Lipid species in the canine histiocytic sarcoma cell line DH82 by negative-ion LC-MS

DH82 is a canine malignant histiocytosis (histiocytic sarcoma) line with macrophage-like features. Lipids from cultured cells were extracted with methyl-tert-butyl ether and measured by reversed-phase LC-MS in negative ion mode. The dataset was collected to link cellular lipid composition and unsaturation to ferroptosis sensitivity across a panel of canine cancer lines.

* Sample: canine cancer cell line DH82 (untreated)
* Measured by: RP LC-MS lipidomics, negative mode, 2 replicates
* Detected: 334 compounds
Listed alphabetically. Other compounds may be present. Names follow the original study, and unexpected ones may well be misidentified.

Arachidonic acid; CL 16:0_16:0_16:1_18:1 (tentative): detected in 1 of 2; CL 16:0_16:0_18:1_20:4 (tentative): detected in 1 of 2; CL 16:0_16:1_16:1_18:1 (tentative); CL 16:0_16:1_16:1_22:6 (tentative); CL 16:0_16:1_18:1_18:1; CL 16:0_18:0_18:1_18:1: detected in 1 of 2; CL 16:1_16:1_16:1_18:1 (tentative); CL 16:1_16:1_18:1_18:1; CL 16:1_16:1_18:1_18:2; CL 16:1_16:1_18:1_20:4 (tentative); CL 16:1_16:1_18:1_22:4 (tentative); CL 16:1_18:1_18:1_18:1; CL 16:1_18:1_18:1_18:2; CL 16:1_18:1_18:2_18:2; CL 16:1_18:1_18:2_20:4; CL 18:1_18:1_18:1_18:1; CL 18:1_18:1_18:1_18:2; CL 18:1_18:1_18:1_20:4 (tentative); CL 18:1_18:1_18:2_18:2; CL 18:1_18:1_18:2_20:4 (tentative); CL 18:1_18:2_18:2_18:2; CL 18:1_18:2_18:2_20:4; DHA; Eicosatrienoic acid; Eicosenoic acid; EPA; FA 16:1; FA 18:1; FA 18:2.
FA 22:4; LPC 16:0; LPC 16:1; LPC 18:0; LPC 18:1; LPE 16:0; LPE 16:1; LPE 18:0; LPE 18:1; LPE 20:2; LPE 20:4; LPE 22:4; LPE 22:5; LPE 24:1; LPE O-18:1; LPE P-16:0; LPE P-20:0; LPG 16:0; LPG 18:1; LPG 22:6; LPI 18:0; LPI 18:1; LPI 20:3; LPI 20:4; LPS 18:1; Palmitic acid; PC 14:0_14:0; PC 14:0_14:1; PC 14:0_15:0; PC 14:0_16:0.
PC 14:0_16:1; PC 14:1_16:1; PC 14:1_20:4; PC 15:0_16:0; PC 15:0_16:1; PC 15:1_16:1; PC 15:1_18:2; PC 16:0_16:0; PC 16:0_16:1; PC 16:0_17:1; PC 16:0_18:0; PC 16:0_18:1; PC 16:0_18:3; PC 16:0_20:0; PC 16:0_20:3; PC 16:0_20:4; PC 16:0_20:5; PC 16:0_22:1; PC 16:0_22:6; PC 16:0_24:0; PC 16:0_24:1; PC 16:0_26:0; PC 16:1_16:1; PC 16:1_17:1; PC 16:1_18:1; PC 16:1_18:2; PC 16:1_18:3; PC 16:1_20:4; PC 16:1_20:5; PC 16:1_22:6.
PC 17:0_18:0; PC 17:1_18:1; PC 17:1_20:2; PC 17:1_20:4; PC 18:0_18:1; PC 18:0_18:3; PC 18:0_18:4; PC 18:0_20:4; PC 18:0_20:5; PC 18:0_22:3; PC 18:0_22:4; PC 18:0_22:5; PC 18:0_22:6; PC 18:0_24:4; PC 18:1_18:1; PC 18:1_18:2; PC 18:1_19:0; PC 18:1_19:1; PC 18:1_20:1; PC 18:1_20:2; PC 18:1_20:4; PC 18:1_20:5; PC 18:1_22:1; PC 18:1_22:2; PC 18:1_22:4; PC 18:1_22:5; PC 18:1_22:6; PC 18:1_24:0; PC 18:1_24:1; PC 18:1_24:2.
PC 19:0_20:2; PC 20:1_20:3; PC 20:3_20:4; PC 20:4_20:4; PC 20:4_22:5; PC 20:4_22:6; PC O-16:0/14:0; PC O-16:0/16:0; PC O-16:0/16:1; PC O-16:0/20:4; PC O-16:0/22:1; PC O-16:1/18:1; PC O-18:0/16:0; PC O-18:0/18:1; PC O-18:0/20:4; PC O-18:0/22:1; PC O-18:0/22:4; PC O-18:1/16:0; PC O-18:1/16:1; PC O-18:1/20:4; PC O-20:0/16:0; PC O-22:0/16:0; PC P-16:0/16:0; PC P-16:0/20:4; PC P-16:1/18:1; PC P-16:1/20:4; PC P-16:1/22:4; PC P-18:1/20:4; PE 12:0_14:0; PE 14:0_16:0.
PE 14:0_16:1; PE 14:0_20:4; PE 16:0/16:0; PE 16:0_16:1; PE 16:0_17:1; PE 16:0_18:0; PE 16:0_18:1; PE 16:0_18:3; PE 16:0_20:3; PE 16:0_20:4; PE 16:0_20:5; PE 16:0_22:6; PE 16:1_16:1; PE 16:1_17:1; PE 16:1_18:1; PE 16:1_18:2; PE 16:1_20:3; PE 16:1_20:4; PE 16:1_20:5; PE 16:1_22:5; PE 16:1_22:6; PE 17:0_18:0; PE 17:0_20:3; PE 17:0_20:4; PE 17:1_18:1; PE 18:0_18:1; PE 18:0_18:2; PE 18:0_20:1; PE 18:0_20:2; PE 18:0_20:4.
PE 18:0_20:5; PE 18:0_22:4; PE 18:0_22:5; PE 18:0_22:6; PE 18:0_24:4; PE 18:0_24:5 (tentative); PE 18:0_24:6 (tentative); PE 18:1/18:1; PE 18:1_18:2; PE 18:1_19:0; PE 18:1_20:1; PE 18:1_20:4; PE 18:1_20:5; PE 18:1_22:0; PE 18:1_22:1; PE 18:1_22:6; PE 18:1_24:0; PE 18:1_24:1; PE 18:2_24:0; PE 18:2_24:1; PE 19:0_20:2; PE 20:0_20:4; PE 20:2_22:2; PE 20:4_22:0; PE 20:4_24:0; PE 20:4_24:1; PE O-16:0/16:0; PE O-16:0/18:1; PE O-16:0/20:2; PE O-16:1/16:0.
PE O-16:1/16:1; PE O-16:1/18:1; PE O-18:0/16:0; PE O-18:0/20:2; PE O-18:0/22:2; PE O-18:1/16:0; PE O-18:1/18:1; PE O-18:1/20:0; PE O-18:1/20:1; PE O-18:1/20:2; PE O-18:1/22:1; PE O-18:1/22:2; PE O-18:1/22:4; PE O-20:1/16:0; PE O-20:1/22:4; PE O-22:1/20:4; PE P-16:0/17:1; PE P-16:0/18:3; PE P-16:0/20:4; PE P-16:0/20:5; PE P-16:0/22:4; PE P-16:1/20:4; PE P-18:0/17:1; PE P-18:0/19:1; PE P-18:0/20:4; PE P-18:0/20:5; PE P-18:0/22:5; PE P-18:1/16:1; PE P-18:1/18:1; PE P-18:1/18:2.
PE P-18:1/20:2; PE P-18:1/20:4; PE P-18:1/20:5; PE P-18:1/22:2; PE P-18:1/22:4; PE P-18:1/22:5; PE P-18:1/22:6; PE P-20:0/20:4; PE P-20:0/22:6; PE P-20:1/22:1; PE P-20:1/22:2; PE P-20:1/22:5; PE P-22:1/20:4; PG 14:0_18:1; PG 16:0/16:0; PG 16:0_18:1; PG 16:0_20:4; PG 16:0_22:6; PG 16:1_22:6; PG 18:1/18:1; PG 18:1_18:2; PG 18:1_22:5; PG 18:2_22:6; PG 20:3_22:6; PG 20:4_22:6; PG 20:5_22:6; PG 22:6_22:6; PI 14:1_18:0; PI 16:0_18:1; PI 16:0_20:3.
PI 16:0_20:4; PI 16:0_22:6; PI 16:0_24:4; PI 16:1_16:1; PI 16:1_18:1; PI 16:1_20:4; PI 17:0_20:4; PI 17:1_20:4; PI 18:0_18:1; PI 18:0_18:2; PI 18:0_20:4; PI 18:0_22:3; PI 18:0_22:4; PI 18:0_22:6; PI 18:1_18:1; PI 18:1_20:2; PI 18:1_20:3; PI 18:1_20:4; PI 18:1_20:5; PI 18:1_22:5; PI 18:1_22:6; PI 20:4_20:4: detected in 1 of 2; PI O-18:1_20:4; PS 14:0_16:0; PS 14:1_16:0; PS 16:0_16:0; PS 16:0_16:1; PS 16:0_18:0; PS 16:0_20:3; PS 16:0_20:4.
PS 16:1_17:0: detected in 1 of 2; PS 16:1_18:1; PS 16:1_19:1; PS 17:1_18:0; PS 18:0_18:1; PS 18:0_20:1; PS 18:0_20:2; PS 18:0_20:3; PS 18:0_22:4; PS 18:0_24:6; PS 18:1_18:1; PS 18:1_18:2; PS 18:1_18:4; PS 18:1_19:1; PS 18:1_20:4; PS 18:1_22:0; PS 18:1_22:1; PS 18:1_24:1; PS 18:2_20:3; PS 19:1_20:4 (tentative); PS 20:1_20:2; PS 20:3_20:3; PS 20:3_20:4; PS 20:3_22:5; PS 20:3_22:6; PS 20:4_24:1; PS O-16:1_20:4; PS O-18:1_16:1; PS O-18:1_18:1; PS O-18:1_20:4.
PS P-18:1_16:1; PS P-18:1_18:1; PS P-18:1_20:4; Stearic acid.

Alongside the common membrane phospholipids, the list includes highly polyunsaturated species such as PC 20:4_22:6, PI 20:4_20:4 and PG 22:6_22:6, as well as free DHA, EPA and arachidonic acid. Plasmalogen PE species with 20:4 and 22:4 chains are also detected.